## rqc1, Ribosome quality control complex subunit 1, Schizosaccharomyces pombe

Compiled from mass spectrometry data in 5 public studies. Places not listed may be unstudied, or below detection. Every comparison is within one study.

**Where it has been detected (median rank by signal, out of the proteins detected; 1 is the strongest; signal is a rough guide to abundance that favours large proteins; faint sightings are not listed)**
- cultured cells	#1400 of 2400 (3 studies, 1300 to 2000)

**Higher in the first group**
- fission yeast p41-nmt1:slp1 cells grown in EMM; thiamine (4 h, slp1 repression) vs 0 h: 1.6x (n=4)
- fission yeast p41-nmt1:slp1 cells grown in EMM; thiamine (5 h, slp1 repression) vs 0 h: 1.6x (n=4)
- fission yeast p41-nmt1:slp1 cells grown in EMM; thiamine (6 h, slp1 repression) vs 0 h: 1.8x (n=4)

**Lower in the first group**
- Schizosaccharomyces pombe whole-cell lysates; phosphate-free medium for 24 h vs before starvation: 1.4x
- culture medium of Schizosaccharomyces pombe cells grown in defined synthetic medium for 12 h; phosphate starvation for 12 h vs phosphate-replete medium: 2x (n=3)